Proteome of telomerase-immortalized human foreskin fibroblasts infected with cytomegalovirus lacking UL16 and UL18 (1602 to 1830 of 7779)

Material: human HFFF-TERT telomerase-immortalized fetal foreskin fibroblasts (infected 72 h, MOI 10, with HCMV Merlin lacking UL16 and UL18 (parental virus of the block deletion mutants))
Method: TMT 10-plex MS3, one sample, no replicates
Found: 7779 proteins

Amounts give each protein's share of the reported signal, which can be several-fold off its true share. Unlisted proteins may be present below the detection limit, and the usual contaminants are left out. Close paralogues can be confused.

| rank | gene | protein name | matched species | abundance (%) |
| --- | --- | --- | --- | --- |
| 1602 | PMM2 | Phosphomannomutase 2 | Homo sapiens | 0.016 |
| 1603 | PRPF40A | Pre-mRNA-processing factor 40 homolog A | Homo sapiens | 0.016 |
| 1604 | CRMP1 | Dihydropyrimidinase-related protein 1 | Homo sapiens | 0.016 |
| 1605 | HDAC2 | Histone deacetylase 2 | Homo sapiens | 0.016 |
| 1606 | COG5 | Conserved oligomeric Golgi complex subunit 5 | Homo sapiens | 0.016 |
| 1607 | NDUFV1 | NADH dehydrogenase [ubiquinone] flavoprotein 1, mitochondrial | Homo sapiens | 0.016 |
| 1608 | NEK9 | Serine/threonine-protein kinase Nek9 | Homo sapiens | 0.016 |
| 1609 | SLC25A12 | Electrogenic aspartate/glutamate antiporter SLC25A12, mitochondrial | Homo sapiens | 0.016 |
| 1610 | CRK | Adapter molecule crk | Homo sapiens | 0.016 |
| 1611 | TOMM34 | Mitochondrial import receptor subunit TOM34 | Homo sapiens | 0.016 |
| 1612 | HNRNPH2 | Heterogeneous nuclear ribonucleoprotein H2 | Homo sapiens | 0.016 |
| 1613 | PARVA | Alpha-parvin | Homo sapiens | 0.016 |
| 1614 | RMDN1 | Regulator of microtubule dynamics protein 1 | Homo sapiens | 0.016 |
| 1615 | MIPEP | Mitochondrial intermediate peptidase | Homo sapiens | 0.016 |
| 1616 | CLCC1 | Chloride channel CLIC-like protein 1 | Homo sapiens | 0.016 |
| 1617 | TUBA1C | Tubulin alpha-1C chain | Homo sapiens | 0.016 |
| 1618 | TRA2B | Transformer-2 protein homolog beta | Homo sapiens | 0.016 |
| 1619 | PTBP1 | Polypyrimidine tract-binding protein 1 | Homo sapiens | 0.016 |
| 1620 | UMPS | Uridine 5'-monophosphate synthase | Homo sapiens | 0.016 |
| 1621 | STIM1 | Stromal interaction molecule 1 | Homo sapiens | 0.016 |
| 1622 | AIP | AH receptor-interacting protein | Homo sapiens | 0.016 |
| 1623 | LMAN2 | Vesicular integral-membrane protein VIP36 | Homo sapiens | 0.016 |
| 1624 | SEC24B | Protein transport protein Sec24B | Homo sapiens | 0.016 |
| 1625 | MPST | 3-mercaptopyruvate sulfurtransferase | Homo sapiens | 0.016 |
| 1626 | TBC1D23 | TBC1 domain family member 23 | Homo sapiens | 0.016 |
| 1627 | USP15 | Ubiquitin carboxyl-terminal hydrolase 15 | Homo sapiens | 0.016 |
| 1628 | SMARCA1 | SWI/SNF-related matrix-associated actin-dependent regulator of chromatin subfamily A member 1 | Homo sapiens | 0.016 |
| 1629 | RAB11B | Ras-related protein Rab-11B | Homo sapiens | 0.016 |
| 1630 | PUM3 | Pumilio homolog 3 | Homo sapiens | 0.016 |
| 1631 | ARHGEF12 | Rho guanine nucleotide exchange factor 12 | Homo sapiens | 0.016 |
| 1632 | KRI1 | Protein KRI1 homolog | Homo sapiens | 0.016 |
| 1633 | TM9SF3 | Transmembrane 9 superfamily member 3 | Homo sapiens | 0.016 |
| 1634 | NUP88 | Nuclear pore complex protein Nup88 | Homo sapiens | 0.016 |
| 1635 | CYC1 | Cytochrome c1, heme protein, mitochondrial | Homo sapiens | 0.016 |
| 1636 | KIF11 | Kinesin-like protein KIF11 | Homo sapiens | 0.016 |
| 1637 | TAOK3 | Serine/threonine-protein kinase TAO3 | Homo sapiens | 0.016 |
| 1638 | CLPP | ATP-dependent Clp protease proteolytic subunit, mitochondrial | Homo sapiens | 0.016 |
| 1639 | ANKFY1 | Rabankyrin-5 | Homo sapiens | 0.016 |
| 1640 | MYO1E | Unconventional myosin-Ie | Homo sapiens | 0.016 |
| 1641 | TRIM33 | E3 ubiquitin-protein ligase TRIM33 | Homo sapiens | 0.016 |
| 1642 | PPP2R1B | Serine/threonine-protein phosphatase 2A 65 kDa regulatory subunit A beta isoform | Homo sapiens | 0.016 |
| 1643 | MAN2B1 | Lysosomal alpha-mannosidase | Homo sapiens | 0.016 |
| 1644 | ADSS2 | Adenylosuccinate synthetase isozyme 2 | Homo sapiens | 0.016 |
| 1645 | NDUFV3 | NADH dehydrogenase [ubiquinone] flavoprotein 3, mitochondrial | Homo sapiens | 0.016 |
| 1646 | TJP1 | Tight junction protein 1 | Homo sapiens | 0.016 |
| 1647 | PPA2 | Inorganic pyrophosphatase 2, mitochondrial | Homo sapiens | 0.016 |
| 1648 | UBAP2 | Ubiquitin-associated protein 2 | Homo sapiens | 0.016 |
| 1649 | HSPA14 | Heat shock 70 kDa protein 14 | Homo sapiens | 0.016 |
| 1650 | SCAF4 | SR-related and CTD-associated factor 4 | Homo sapiens | 0.016 |
| 1651 | ENSA | Alpha-endosulfine | Homo sapiens | 0.016 |
| 1652 | PMPCB | Mitochondrial-processing peptidase subunit beta | Homo sapiens | 0.016 |
| 1653 | PRDX3 | Thioredoxin-dependent peroxide reductase, mitochondrial | Homo sapiens | 0.016 |
| 1654 | ETFDH | Electron transfer flavoprotein-ubiquinone oxidoreductase, mitochondrial | Homo sapiens | 0.016 |
| 1655 | PFDN5 | Prefoldin subunit 5 | Homo sapiens | 0.016 |
| 1656 | CWC27 | Spliceosome-associated protein CWC27 homolog | Homo sapiens | 0.016 |
| 1657 | CPSF1 | Cleavage and polyadenylation specificity factor subunit 1 | Homo sapiens | 0.016 |
| 1658 | FKBP7 | Peptidyl-prolyl cis-trans isomerase FKBP7 | Homo sapiens | 0.016 |
| 1659 | ATP6V0A1 | V-type proton ATPase 116 kDa subunit a 1 | Homo sapiens | 0.016 |
| 1660 | PAPSS1 | Bifunctional 3'-phosphoadenosine 5'-phosphosulfate synthase 1 | Homo sapiens | 0.016 |
| 1661 | UL70 | DNA primase | Human cytomegalovirus | 0.016 |
| 1662 | ESF1 | ESF1 homolog | Homo sapiens | 0.016 |
| 1663 | NHERF1 | Na(+)/H(+) exchange regulatory cofactor NHE-RF1 | Homo sapiens | 0.016 |
| 1664 | NOL6 | Nucleolar protein 6 | Homo sapiens | 0.016 |
| 1665 | FTSJ3 | pre-rRNA 2'-O-ribose RNA methyltransferase FTSJ3 | Homo sapiens | 0.016 |
| 1666 | VPS41 | Vacuolar protein sorting-associated protein 41 homolog | Homo sapiens | 0.016 |
| 1667 | PIR | Pirin | Homo sapiens | 0.016 |
| 1668 | EIF2AK4 | eIF-2-alpha kinase GCN2 | Homo sapiens | 0.016 |
| 1669 | THUMPD1 | THUMP domain-containing protein 1 | Homo sapiens | 0.016 |
| 1670 | RBM15 | RNA-binding protein 15 | Homo sapiens | 0.016 |
| 1671 | CERT1 | Ceramide transfer protein | Homo sapiens | 0.016 |
| 1672 | TCEA1 | Transcription elongation factor A protein 1 | Homo sapiens | 0.016 |
| 1673 | RAE1 | mRNA export factor RAE1 | Homo sapiens | 0.016 |
| 1674 | SRSF2 | Serine/arginine-rich splicing factor 2 | Homo sapiens | 0.016 |
| 1675 | RPL37A | Large ribosomal subunit protein eL43 | Homo sapiens | 0.016 |
| 1676 | SRP9 | Signal recognition particle 9 kDa protein | Homo sapiens | 0.016 |
| 1677 | RSF1 | Remodeling and spacing factor 1 | Homo sapiens | 0.016 |
| 1678 | RCC2 | Protein RCC2 | Homo sapiens | 0.016 |
| 1679 | CYB5R2 | NADH-cytochrome b5 reductase 2 | Homo sapiens | 0.016 |
| 1680 | BTF3L4 | Transcription factor BTF3 homolog 4 | Homo sapiens | 0.016 |
| 1681 | CSTF3 | Cleavage stimulation factor subunit 3 | Homo sapiens | 0.016 |
| 1682 | LMOD1 | Leiomodin-1 | Homo sapiens | 0.016 |
| 1683 | CPOX | Oxygen-dependent coproporphyrinogen-III oxidase, mitochondrial | Homo sapiens | 0.016 |
| 1684 | BRD4 | Bromodomain-containing protein 4 | Homo sapiens | 0.016 |
| 1685 | MON2 | Protein MON2 homolog | Homo sapiens | 0.016 |
| 1686 | DRG2 | Developmentally-regulated GTP-binding protein 2 | Homo sapiens | 0.016 |
| 1687 | DCTN3 | Dynactin subunit 3 | Homo sapiens | 0.016 |
| 1688 | PLBD2 | Putative phospholipase B-like 2 | Homo sapiens | 0.016 |
| 1689 | STRN | Striatin | Homo sapiens | 0.016 |
| 1690 | PWP1 | Periodic tryptophan protein 1 homolog | Homo sapiens | 0.016 |
| 1691 | DNAJC10 | DnaJ homolog subfamily C member 10 | Homo sapiens | 0.015 |
| 1692 | NFXL1 | NF-X1-type zinc finger protein NFXL1 | Homo sapiens | 0.015 |
| 1693 | PPFIBP1 | Liprin-beta-1 | Homo sapiens | 0.015 |
| 1694 | RBMS2 | RNA-binding motif, single-stranded-interacting protein 2 | Homo sapiens | 0.015 |
| 1695 | RUFY1 | RUN and FYVE domain-containing protein 1 | Homo sapiens | 0.015 |
| 1696 | ARHGAP10 | Rho GTPase-activating protein 10 | Homo sapiens | 0.015 |
| 1697 | CMTR1 | Cap-specific mRNA (nucleoside-2'-O-)-methyltransferase 1 | Homo sapiens | 0.015 |
| 1698 | LEMD3 | Inner nuclear membrane protein Man1 | Homo sapiens | 0.015 |
| 1699 | GCLC | Glutamate--cysteine ligase catalytic subunit | Homo sapiens | 0.015 |
| 1700 | PCCA | Propionyl-CoA carboxylase alpha chain, mitochondrial | Homo sapiens | 0.015 |
| 1701 | CORO7 | Coronin-7 | Homo sapiens | 0.015 |
| 1702 | KYAT3 | Kynurenine--oxoglutarate transaminase 3 | Homo sapiens | 0.015 |
| 1703 | LARP4 | La-related protein 4 | Homo sapiens | 0.015 |
| 1704 | THYN1 | Thymocyte nuclear protein 1 | Homo sapiens | 0.015 |
| 1705 | ARPC5 | Actin-related protein 2/3 complex subunit 5 | Homo sapiens | 0.015 |
| 1706 | PRKACA | cAMP-dependent protein kinase catalytic subunit alpha | Homo sapiens | 0.015 |
| 1707 | SETD3 | Actin-histidine N-methyltransferase | Homo sapiens | 0.015 |
| 1708 | LYPLA2 | Acyl-protein thioesterase 2 | Homo sapiens | 0.015 |
| 1709 | EXOC8 | Exocyst complex component 8 | Homo sapiens | 0.015 |
| 1710 | U2AF2 | Splicing factor U2AF 65 kDa subunit | Homo sapiens | 0.015 |
| 1711 | PLS1 | Plastin-1 | Homo sapiens | 0.015 |
| 1712 | RAC1 | Ras-related C3 botulinum toxin substrate 1 | Homo sapiens | 0.015 |
| 1713 | GSK3A | Glycogen synthase kinase-3 alpha | Homo sapiens | 0.015 |
| 1714 | UAP1 | UDP-N-acetylhexosamine pyrophosphorylase | Homo sapiens | 0.015 |
| 1715 | RL12 | Uncharacterized protein RL12 | Human cytomegalovirus | 0.015 |
| 1716 | PPP1R21 | Protein phosphatase 1 regulatory subunit 21 | Homo sapiens | 0.015 |
| 1717 | TRAPPC8 | Trafficking protein particle complex subunit 8 | Homo sapiens | 0.015 |
| 1718 | SLAIN2 | SLAIN motif-containing protein 2 | Homo sapiens | 0.015 |
| 1719 | TRIP4 | Activating signal cointegrator 1 | Homo sapiens | 0.015 |
| 1720 | FAH | Fumarylacetoacetase | Homo sapiens | 0.015 |
| 1721 | GNL2 | Nucleolar GTP-binding protein 2 | Homo sapiens | 0.015 |
| 1722 | DCTN4 | Dynactin subunit 4 | Homo sapiens | 0.015 |
| 1723 | DCAF13 | DDB1- and CUL4-associated factor 13 | Homo sapiens | 0.015 |
| 1724 | CD109 | CD109 antigen | Homo sapiens | 0.015 |
| 1725 | ACAD9 | Complex I assembly factor ACAD9, mitochondrial | Homo sapiens | 0.015 |
| 1726 | DLGAP4 | Disks large-associated protein 4 | Homo sapiens | 0.015 |
| 1727 | BAZ1A | Bromodomain adjacent to zinc finger domain protein 1A | Homo sapiens | 0.015 |
| 1728 | CHMP1A | Charged multivesicular body protein 1a | Homo sapiens | 0.015 |
| 1729 | SNX12 | Sorting nexin-12 | Homo sapiens | 0.015 |
| 1730 | DOCK9 | Dedicator of cytokinesis protein 9 | Homo sapiens | 0.015 |
| 1731 | GFUS | GDP-L-fucose synthase | Homo sapiens | 0.015 |
| 1732 | RANBP3 | Ran-binding protein 3 | Homo sapiens | 0.015 |
| 1733 | PAFAH1B3 | Platelet-activating factor acetylhydrolase IB subunit alpha1 | Homo sapiens | 0.015 |
| 1734 | REPS1 | RalBP1-associated Eps domain-containing protein 1 | Homo sapiens | 0.015 |
| 1735 | NNMT | Nicotinamide N-methyltransferase | Homo sapiens | 0.015 |
| 1736 | MCMBP | Mini-chromosome maintenance complex-binding protein | Homo sapiens | 0.015 |
| 1737 | ARF4 | ADP-ribosylation factor 4 | Homo sapiens | 0.015 |
| 1738 | MTIF2 | Translation initiation factor IF-2, mitochondrial | Homo sapiens | 0.015 |
| 1739 | DENR | Density-regulated protein | Homo sapiens | 0.015 |
| 1740 | SMU1 | WD40 repeat-containing protein SMU1 | Homo sapiens | 0.015 |
| 1741 | PIKFYVE | 1-phosphatidylinositol 3-phosphate 5-kinase | Homo sapiens | 0.015 |
| 1742 | SRSF3 | Serine/arginine-rich splicing factor 3 | Homo sapiens | 0.015 |
| 1743 | SMS | Spermine synthase | Homo sapiens | 0.015 |
| 1744 | STRN3 | Striatin-3 | Homo sapiens | 0.015 |
| 1745 | CHAMP1 | Chromosome alignment-maintaining phosphoprotein 1 | Homo sapiens | 0.015 |
| 1746 | VPS11 | Vacuolar protein sorting-associated protein 11 homolog | Homo sapiens | 0.015 |
| 1747 | BGN | Biglycan | Homo sapiens | 0.015 |
| 1748 | ATP6V1D | V-type proton ATPase subunit D | Homo sapiens | 0.015 |
| 1749 | ARHGEF7 | Rho guanine nucleotide exchange factor 7 | Homo sapiens | 0.015 |
| 1750 | PRKAA1 | 5'-AMP-activated protein kinase catalytic subunit alpha-1 | Homo sapiens | 0.015 |
| 1751 | RAD23B | UV excision repair protein RAD23 homolog B | Homo sapiens | 0.015 |
| 1752 | CEP350 | Centrosome-associated protein 350 | Homo sapiens | 0.015 |
| 1753 | ZNF598 | E3 ubiquitin-protein ligase ZNF598 | Homo sapiens | 0.015 |
| 1754 | ZBTB10 | Zinc finger and BTB domain-containing protein 10 | Homo sapiens | 0.015 |
| 1755 | ATP2C1 | Calcium-transporting ATPase type 2C member 1 | Homo sapiens | 0.015 |
| 1756 | ZFYVE16 | Zinc finger FYVE domain-containing protein 16 | Homo sapiens | 0.015 |
| 1757 | RPS27 | Small ribosomal subunit protein eS27 | Homo sapiens | 0.015 |
| 1758 | RABGEF1 | Rab5 GDP/GTP exchange factor | Homo sapiens | 0.015 |
| 1759 | XAB2 | Pre-mRNA-splicing factor SYF1 | Homo sapiens | 0.015 |
| 1760 | DAB2 | Disabled homolog 2 | Homo sapiens | 0.015 |
| 1761 | RBM17 | Splicing factor 45 | Homo sapiens | 0.015 |
| 1762 | CCDC6 | Coiled-coil domain-containing protein 6 | Homo sapiens | 0.015 |
| 1763 | SCYL2 | SCY1-like protein 2 | Homo sapiens | 0.015 |
| 1764 | YTHDF2 | YTH domain-containing family protein 2 | Homo sapiens | 0.015 |
| 1765 | TP53BP1 | TP53-binding protein 1 | Homo sapiens | 0.015 |
| 1766 | PRP4K | Serine/threonine-protein kinase PRP4 homolog | Homo sapiens | 0.015 |
| 1767 | NEC1 | Nuclear egress protein 1 | Human cytomegalovirus | 0.015 |
| 1768 | POLR1C | DNA-directed RNA polymerases I and III subunit RPAC1 | Homo sapiens | 0.015 |
| 1769 | PRPF4 | U4/U6 small nuclear ribonucleoprotein Prp4 | Homo sapiens | 0.015 |
| 1770 | GPS1 | COP9 signalosome complex subunit 1 | Homo sapiens | 0.015 |
| 1771 | CRELD1 | Protein disulfide isomerase CRELD1 | Homo sapiens | 0.015 |
| 1772 | GALM | Galactose mutarotase | Homo sapiens | 0.015 |
| 1773 | RBM19 | Probable RNA-binding protein 19 | Homo sapiens | 0.015 |
| 1774 | PIK3C3 | Phosphatidylinositol 3-kinase catalytic subunit type 3 | Homo sapiens | 0.015 |
| 1775 | CAT | Catalase | Homo sapiens | 0.015 |
| 1776 | WNT5A | Protein Wnt-5a | Homo sapiens | 0.015 |
| 1777 | SEC61A2 | Protein transport protein Sec61 subunit alpha isoform 2 | Homo sapiens | 0.015 |
| 1778 | TERF2IP | Telomeric repeat-binding factor 2-interacting protein 1 | Homo sapiens | 0.015 |
| 1779 | CPT2 | Carnitine O-palmitoyltransferase 2, mitochondrial | Homo sapiens | 0.015 |
| 1780 | GOLGA1 | Golgin subfamily A member 1 | Homo sapiens | 0.015 |
| 1781 | SNX5 | Sorting nexin-5 | Homo sapiens | 0.015 |
| 1782 | ACTR1A | Alpha-centractin | Homo sapiens | 0.015 |
| 1783 | CCDC124 | Coiled-coil domain-containing protein 124 | Homo sapiens | 0.015 |
| 1784 | TRRAP | Transformation/transcription domain-associated protein | Homo sapiens | 0.015 |
| 1785 | OSBPL3 | Oxysterol-binding protein-related protein 3 | Homo sapiens | 0.015 |
| 1786 | ADAM9 | Disintegrin and metalloproteinase domain-containing protein 9 | Homo sapiens | 0.015 |
| 1787 | SEC13 | Protein SEC13 homolog | Homo sapiens | 0.015 |
| 1788 | TRM3 | Tripartite terminase subunit 3 | Human cytomegalovirus | 0.015 |
| 1789 | UQCRB | Cytochrome b-c1 complex subunit 7 | Homo sapiens | 0.015 |
| 1790 | ARRB1 | Beta-arrestin-1 | Homo sapiens | 0.015 |
| 1791 | CPSF2 | Cleavage and polyadenylation specificity factor subunit 2 | Homo sapiens | 0.015 |
| 1792 | OCRL | Inositol polyphosphate 5-phosphatase OCRL | Homo sapiens | 0.015 |
| 1793 | COPS2 | COP9 signalosome complex subunit 2 | Homo sapiens | 0.015 |
| 1794 | DNAJC2 | DnaJ homolog subfamily C member 2 | Homo sapiens | 0.015 |
| 1795 | PSMD7 | 26S proteasome non-ATPase regulatory subunit 7 | Homo sapiens | 0.015 |
| 1796 | CTR9 | RNA polymerase-associated protein CTR9 homolog | Homo sapiens | 0.015 |
| 1797 | ITPR3 | Inositol 1,4,5-trisphosphate-gated calcium channel ITPR3 | Homo sapiens | 0.015 |
| 1798 | FEN1 | Flap endonuclease 1 | Homo sapiens | 0.015 |
| 1799 | MICU1 | Calcium uptake protein 1, mitochondrial | Homo sapiens | 0.015 |
| 1800 | PLPBP | Pyridoxal phosphate homeostasis protein | Homo sapiens | 0.015 |
| 1801 | PPAT | Amidophosphoribosyltransferase | Homo sapiens | 0.015 |
| 1802 | NF1 | Neurofibromin | Homo sapiens | 0.015 |
| 1803 | CC2D1B | Coiled-coil and C2 domain-containing protein 1B | Homo sapiens | 0.015 |
| 1804 | FAF2 | FAS-associated factor 2 | Homo sapiens | 0.015 |
| 1805 | CWF19L1 | CWF19-like protein 1 | Homo sapiens | 0.015 |
| 1806 | MRPL15 | Large ribosomal subunit protein uL15m | Homo sapiens | 0.015 |
| 1807 | NAA50 | N-alpha-acetyltransferase 50 | Homo sapiens | 0.015 |
| 1808 | DIAPH2 | Protein diaphanous homolog 2 | Homo sapiens | 0.015 |
| 1809 | EDF1 | Endothelial differentiation-related factor 1 | Homo sapiens | 0.015 |
| 1810 | DAP3 | Small ribosomal subunit protein mS29 | Homo sapiens | 0.015 |
| 1811 | GLUL | Glutamine synthetase | Homo sapiens | 0.015 |
| 1812 | USP10 | Ubiquitin carboxyl-terminal hydrolase 10 | Homo sapiens | 0.015 |
| 1813 | ARMCX3 | Armadillo repeat-containing X-linked protein 3 | Homo sapiens | 0.015 |
| 1814 | UL37 | UL37 immediate early glycoprotein | Human cytomegalovirus | 0.014 |
| 1815 | SRSF11 | Serine/arginine-rich splicing factor 11 | Homo sapiens | 0.014 |
| 1816 | ARL3 | ADP-ribosylation factor-like protein 3 | Homo sapiens | 0.014 |
| 1817 | TSG101 | Tumor susceptibility gene 101 protein | Homo sapiens | 0.014 |
| 1818 | LNPK | Endoplasmic reticulum junction formation protein lunapark | Homo sapiens | 0.014 |
| 1819 | DDX41 | Probable ATP-dependent RNA helicase DDX41 | Homo sapiens | 0.014 |
| 1820 | EHBP1L1 | EH domain-binding protein 1-like protein 1 | Homo sapiens | 0.014 |
| 1821 | PMPCA | Mitochondrial-processing peptidase subunit alpha | Homo sapiens | 0.014 |
| 1822 | BYSL | Bystin | Homo sapiens | 0.014 |
| 1823 | DBT | Lipoamide acyltransferase component of branched-chain alpha-keto acid dehydrogenase complex, mitochondrial | Homo sapiens | 0.014 |
| 1824 | NHLRC2 | NHL repeat-containing protein 2 | Homo sapiens | 0.014 |
| 1825 | ZC3HAV1 | Zinc finger CCCH-type antiviral protein 1 | Homo sapiens | 0.014 |
| 1826 | SUPV3L1 | ATP-dependent RNA helicase SUPV3L1, mitochondrial | Homo sapiens | 0.014 |
| 1827 | ATG7 | Ubiquitin-like modifier-activating enzyme ATG7 | Homo sapiens | 0.014 |
| 1828 | YKT6 | Synaptobrevin homolog YKT6 | Homo sapiens | 0.014 |
| 1829 | TBL2 | Transducin beta-like protein 2 | Homo sapiens | 0.014 |
| 1830 | NIFK | MKI67 FHA domain-interacting nucleolar phosphoprotein | Homo sapiens | 0.014 |